## Sus scrofa DDAH1 (Dimethylarginine dimethylaminohydrolase 1)

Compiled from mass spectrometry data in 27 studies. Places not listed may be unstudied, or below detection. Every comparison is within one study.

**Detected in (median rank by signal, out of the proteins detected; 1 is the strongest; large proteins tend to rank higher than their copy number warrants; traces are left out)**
cerebral cortex — no. 200 of 4600 (1 study)
caudate nucleus — no. 220 of 5100 (1 study)
kidney — no. 290 of 3300 (1 study)
oocytes — no. 360 of 1700 (1 study)
longissimus dorsi muscle — no. 710 of 5100 (1 study)
ileum — no. 700 of 3300 (1 study)
IPEC-J2 cells — no. 580 of 2000 (1 study)
liver — no. 870 of 3700 (2 studies, 780 to 960)
lung — no. 970 of 4600 (1 study)
IPEC-J2 cells (Sus scrofa with Salmonella enterica) — no. 700 of 2100 (1 study)
left ventricle — no. 1100 of 5000 (1 study)
duodenum — no. 1000 of 3500 (1 study)
blood plasma — no. 580 of 1000 (1 study)
right atrium — no. 1300 of 5200 (1 study)
right ventricle — no. 1300 of 5000 (1 study)
left atrium — no. 1400 of 5200 (1 study)
jejunum — no. 1200 of 3500 (1 study)
pancreas — no. 1700 of 6500 (2 studies, 1600 to 1800)
stomach pylorus — no. 1200 of 3000 (1 study)
pancreatic ductal organoids — no. 2200 of 8300 (1 study)
endometrium — no. 1800 of 5100 (1 study)
heart left ventricle — no. 910 of 1300 (1 study)
lung — no. 1700 of 4200 (2 studies, 1100 to 2400)
distal colon — no. 1500 of 3200 (1 study)
lung upper lobe — no. 1500 of 2900 (1 study)
lung lower lobe — no. 1600 of 3200 (1 study)
skeletal muscle — no. 1600 of 3000 (1 study)
granulosa cells — no. 1800 of 3700 (2 studies, 1700 to 1900)
peripheral blood mononuclear cells — no. 1600 of 2800 (1 study)
proximal colon — no. 1800 of 3500 (1 study)
pituitary gland — no. 2700 of 6400 (1 study)
anterior pituitary cells — no. 3100 of 6400 (1 study)

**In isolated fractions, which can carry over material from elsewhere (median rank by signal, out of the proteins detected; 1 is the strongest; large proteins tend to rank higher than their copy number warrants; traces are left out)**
kidney, cytosol — no. 160 of 1600 (1 study)

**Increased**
backfat of Ningxiang barrow pigs | 240 days vs 60 days of age | 1.6-fold (n=3)
backfat of Ningxiang barrow pigs | 360 days vs 60 days of age | 1.5-fold (n=3)

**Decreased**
longissimus dorsi muscle of large-body Lijiang pigs | 6 months vs 0 months old, large-body Lijiang pigs | 4.4-fold (n=3)
longissimus dorsi muscle of small-body Lijiang pigs | 6 months vs 0 months old, small-body Lijiang pigs | 5.4-fold (n=3)
skeletal muscle (tibialis cranialis) of 3.5-month-old pigs | Duchenne muscular dystrophy model (DMD exon 52 deletion) vs wild type | 1.6-fold (n=3)